Thymine (entries 1 to 175 of 351)

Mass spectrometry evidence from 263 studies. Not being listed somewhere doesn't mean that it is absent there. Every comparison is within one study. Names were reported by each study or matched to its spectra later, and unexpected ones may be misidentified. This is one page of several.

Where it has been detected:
blood serum (Mus musculus) [24 studies]
blood plasma (Mus musculus) [17 studies]
feces (Homo sapiens) [13 studies]
feces (Mus musculus) [11 studies]
liver (Mus musculus) [9 studies]
cultured cells (Escherichia coli) [7 studies]
blood plasma (Homo sapiens) [7 studies]
cecal contents (Mus musculus) [7 studies]
heart (Mus musculus) [7 studies]
urine (Homo sapiens) [6 studies]
saliva (Homo sapiens) [4 studies]
liver (Homo sapiens) [4 studies]
blood serum (Homo sapiens) [4 studies]
kidney (Mus musculus) [4 studies]
lung (Mus musculus) [3 studies]
bone marrow-derived macrophages (Mus musculus) [3 studies]
cecum (Mus musculus) [3 studies]
cerebrospinal fluid (Mus musculus) [3 studies]
spleen (Mus musculus) [3 studies]
cultured cells (Saccharomyces cerevisiae) [3 studies]
feces (microbial community with Mus musculus) [3 studies]
feces (microbial community with Homo sapiens) [3 studies]
head (Drosophila melanogaster) [2 studies]
prostate cancer cell lines (Homo sapiens) [2 studies]
stomach cancer cell lines (Homo sapiens) [2 studies]
thyroid cancer cells (Homo sapiens) [2 studies]
urinary tract cancer cells (Homo sapiens) [2 studies]
stool (Homo sapiens) [2 studies]
cerebrospinal fluid (Homo sapiens) [2 studies]
MCF7 cells (Homo sapiens) [2 studies]
xenograft tumor (Homo sapiens with Mus musculus) [2 studies]
U2OS cells (Homo sapiens) [2 studies]
HEK293 cells (Homo sapiens) [2 studies]
small intestine contents (Mus musculus) [2 studies]
small intestine (Mus musculus) [2 studies]
cecal contents (Mus musculus with Clostridium sporogenes) [2 studies]
feces (Mus musculus with Clostridium sporogenes) [2 studies]
peritoneal macrophages (Mus musculus) [2 studies]
cerebral cortex (Mus musculus) [2 studies]
colon contents (Mus musculus) [2 studies]
frontal cortex (Mus musculus) [2 studies]
feces (Rattus norvegicus) [2 studies]
right ventricle (Rattus norvegicus) [2 studies]
cultured cells (Salmonella enterica) [2 studies]
cultured cells (Acinetobacter johnsonii) [1 study]
cultured cells (Acinetobacter radioresistens) [1 study]
eggs (Aedes albopictus) [1 study]
edible part (Allium cepa) [1 study]
whole animal (Aphaenogaster picea) [1 study]
whole plant (Arabidopsis thaliana) [1 study]
plant tissue (Arundina graminifolia) [1 study]
cultured cells (Beauveria bassiana) [1 study]
edible part (Beta vulgaris) [1 study]
skeletal muscle (Bos taurus) [1 study]
blood plasma (Bos taurus) [1 study]
uterine fluid (Bos taurus) [1 study]
L1 larva (Caenorhabditis elegans) [1 study]
dark tea (Camellia sinensis) [1 study]
cultured cells (Candida albicans) [1 study]
duodenum (Canis lupus familiaris) [1 study]
ileum (Canis lupus familiaris) [1 study]
colon (Canis lupus familiaris) [1 study]
rectum (Canis lupus familiaris) [1 study]
MDCK cells (Canis lupus familiaris) [1 study]
blood plasma (Capra hircus) [1 study]
milk (Capra hircus) [1 study]
edible part (Capsicum annuum) [1 study]
whole larvae (Centroptilum triangulifer) [1 study]
hemolymph (Cherax tenuimanus) [1 study]
brain (Danio rerio) [1 study]
eye (Danio rerio) [1 study]
fin (Danio rerio) [1 study]
heart (Danio rerio) [1 study]
intestine (Danio rerio) [1 study]
liver (Danio rerio) [1 study]
muscle (Danio rerio) [1 study]
blood serum (Danio rerio) [1 study]
whole body (Drosophila melanogaster) [1 study]
larva (Duponchelia fovealis with Beauveria bassiana) [1 study]
feces (Felis catus) [1 study]
cultured cells (Haemophilus influenzae) [1 study]
autonomic ganglia cancer cell lines (Homo sapiens) [1 study]
biliary tract cancer cell lines (Homo sapiens) [1 study]
bone cancer cell lines (Homo sapiens) [1 study]
breast cancer cell lines (Homo sapiens) [1 study]
central nervous system cancer cell lines (Homo sapiens) [1 study]
haematopoietic and lymphoid cancer cell lines (Homo sapiens) [1 study]
kidney cancer cell lines (Homo sapiens) [1 study]
large intestine cancer cell lines (Homo sapiens) [1 study]
liver cancer cell lines (Homo sapiens) [1 study]
lung cancer cell lines (Homo sapiens) [1 study]
esophagus cancer cell lines (Homo sapiens) [1 study]
ovary cancer cell lines (Homo sapiens) [1 study]
pancreas cancer cell lines (Homo sapiens) [1 study]
pleura cancer cell lines (Homo sapiens) [1 study]
salivary gland cancer cell lines (Homo sapiens) [1 study]
skin cancer cell lines (Homo sapiens) [1 study]
soft tissue cancer cell lines (Homo sapiens) [1 study]
upper aerodigestive tract cancer cell lines (Homo sapiens) [1 study]
infant stool (Homo sapiens) [1 study]
RKO cells (Homo sapiens) [1 study]
cord blood serum (Homo sapiens) [1 study]
vaginal fluid (Homo sapiens) [1 study]
MDA-MB-468 cells (Homo sapiens) [1 study]
keratinocytes (Homo sapiens) [1 study]
sputum (Homo sapiens) [1 study]
neuroblastoma cell lines (Homo sapiens) [1 study]
osteosarcoma cell lines (Homo sapiens) [1 study]
ovarian cancer cell lines (Homo sapiens) [1 study]
pancreatic cancer cell lines (Homo sapiens) [1 study]
soft tissue sarcoma cells (Homo sapiens) [1 study]
upper aerodigestive cancer cells (Homo sapiens) [1 study]
feces (Homo sapiens with microbial community) [1 study]
jejunum lumen (Homo sapiens) [1 study]
HOG cells (Homo sapiens) [1 study]
thyroid (Homo sapiens) [1 study]
cerebellum (Homo sapiens) [1 study]
inferior temporal gyrus (Homo sapiens) [1 study]
ICC21 cells (Homo sapiens) [1 study]
multiple myeloma cells (Homo sapiens) [1 study]
CD8 CAR-T cells (Homo sapiens) [1 study]
feces (Homo sapiens with Campylobacter) [1 study]
primary tumor (Homo sapiens) [1 study]
metastatic tumor (Homo sapiens) [1 study]
glioblastoma cells (Homo sapiens) [1 study]
HT-1080 cells (Homo sapiens) [1 study]
iPSC-derived cardiomyocytes (Homo sapiens) [1 study]
MIA PaCa-2 cells (Homo sapiens) [1 study]
vitreous humor (Homo sapiens) [1 study]
SEM cells (Homo sapiens) [1 study]
HEK293T cells (Homo sapiens) [1 study]
red blood cells (Homo sapiens with Babesia divergens) [1 study]
MCF10A cells (Homo sapiens) [1 study]
MDA-MB-231 cells (Homo sapiens) [1 study]
PC-3 cells (Homo sapiens) [1 study]
edible part (Lactuca sativa) [1 study]
liver (Macaca fascicularis) [1 study]
hepatic portal vein serum (Macaca fascicularis) [1 study]
pupa (Megachile rotundata) [1 study]
juvenile (Metacarcinus magister) [1 study]
gut (Mus musculus) [1 study]
small intestinal content (Mus musculus) [1 study]
bone marrow (Mus musculus) [1 study]
feces (Mus musculus with Bacteroides acidifaciens) [1 study]
feces (Mus musculus with Clostridia) [1 study]
feces (Mus musculus with Escherichia coli) [1 study]
glioblastoma neurospheres (Mus musculus) [1 study]
placenta (Mus musculus) [1 study]
hypothalamus (Mus musculus) [1 study]
nucleus accumbens (Mus musculus) [1 study]
cecal contents (Mus musculus with Clostridioides difficile) [1 study]
blood serum (Mus musculus with Pseudomonas aeruginosa) [1 study]
quadriceps muscle (Mus musculus) [1 study]
urine (Mus musculus) [1 study]
intestinal organoids (Mus musculus) [1 study]
cecal contents (Mus musculus with Bacteroides thetaiotaomicron with Clostridium sporogenes with Escherichia coli) [1 study]
cecal contents (Mus musculus with Bacteroides thetaiotaomicron with Clostridium sporogenes with Escherichia coli with Clostridioides difficile) [1 study]
cecal contents (Mus musculus with Bacteroides thetaiotaomicron with Collinsella aerofaciens with Eubacterium rectale with Parabacteroides distasonis with Edwardsiella tarda) [1 study]
cecal contents (Mus musculus with Bacteroides thetaiotaomicron with Collinsella aerofaciens with Eubacterium rectale with Parabacteroides distasonis with Edwardsiella tarda with Clostridium sporogenes) [1 study]
cecal contents (Mus musculus with Bacteroides thetaiotaomicron) [1 study]
feces (Mus musculus with Bacteroides thetaiotaomicron with Collinsella aerofaciens with Eubacterium rectale with Parabacteroides distasonis with Edwardsiella tarda) [1 study]
feces (Mus musculus with Bacteroides thetaiotaomicron with Collinsella aerofaciens with Eubacterium rectale with Parabacteroides distasonis with Edwardsiella tarda with Clostridium sporogenes) [1 study]
feces (Mus musculus with Bacteroides thetaiotaomicron) [1 study]
blood serum (Mus musculus with Bacteroides thetaiotaomicron with Collinsella aerofaciens with Eubacterium rectale with Parabacteroides distasonis with Edwardsiella tarda) [1 study]
blood serum (Mus musculus with Bacteroides thetaiotaomicron with Collinsella aerofaciens with Eubacterium rectale with Parabacteroides distasonis with Edwardsiella tarda with Clostridium sporogenes) [1 study]
cecal contents (Mus musculus with Anaerostipes sp.) [1 study]
cecal contents (Mus musculus with Citrobacter portucalensis) [1 study]
feces (Mus musculus with Anaerostipes sp.) [1 study]
feces (Mus musculus with Citrobacter portucalensis) [1 study]
blood serum (Mus musculus with Citrobacter portucalensis) [1 study]
urine (Mus musculus with Anaerostipes sp.) [1 study]
urine (Mus musculus with Citrobacter portucalensis) [1 study]
blood plasma (Mus musculus with Plasmodium chabaudi) [1 study]
macrophages (Mus musculus) [1 study]
macrophages (Mus musculus with Homo sapiens) [1 study]